Trypanosoma cruzi Short chain 3-hydroxyacyl-coa dehydrogenase, putative (Tc00.1047053509717.90)

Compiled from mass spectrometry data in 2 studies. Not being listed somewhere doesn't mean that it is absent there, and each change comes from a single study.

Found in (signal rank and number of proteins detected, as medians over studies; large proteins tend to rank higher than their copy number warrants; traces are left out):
- cultured cells | rank 130 of 1900 (1 study)
- cultured cells | rank 170 of 1900 (1 study)
- amastigotes | rank 370 of 4700 (1 study)
- trypomastigotes | rank 400 of 3400 (1 study)
- epimastigotes | rank 1000 of 7500 (1 study)